## Polar metabolites in suspended particles from anticyclonic versus cyclonic eddy centres, 20 m above the deep chlorophyll maximum, North Pacific Subtropical Gyre

This comparison uses particles filtered at 0.2 µm from water 20 m above the deep chlorophyll maximum at the centres of an anticyclonic and a cyclonic eddy in the North Pacific Subtropical Gyre, all sampled around 6 pm. A cyclonic eddy raises the thermocline and brings nutrients closer to the light, while an anticyclonic eddy deepens it. Metabolites were measured by targeted HILIC mass spectrometry in negative ion mode.

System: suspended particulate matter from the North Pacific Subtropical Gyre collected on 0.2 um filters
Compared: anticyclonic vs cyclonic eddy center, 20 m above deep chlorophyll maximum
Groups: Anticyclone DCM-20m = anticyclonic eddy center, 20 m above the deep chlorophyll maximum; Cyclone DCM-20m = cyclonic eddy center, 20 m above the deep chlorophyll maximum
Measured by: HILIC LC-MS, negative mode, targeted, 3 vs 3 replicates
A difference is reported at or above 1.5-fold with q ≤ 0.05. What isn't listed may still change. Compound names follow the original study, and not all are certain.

Of 5 compounds tested, none was higher and 3 lower in “Anticyclone DCM-20m” than in “Cyclone DCM-20m”.

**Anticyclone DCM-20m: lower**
{"molecule": "Isethionic acid", "factor": "4.8-fold", "replicates_agreeing": "3/3"}
{"molecule": "Taurine", "factor": "3.9-fold", "replicates_agreeing": "3/3"}
{"molecule": "3-Sulfopropanediol", "factor": "2.5-fold", "replicates_agreeing": "3/3"}

The three compounds lower in the anticyclone, isethionate, taurine and dihydroxypropanesulfonate, are all sulfonates that phytoplankton accumulate. Concentrations are per litre of seawater and therefore partly track how much particulate biomass is present.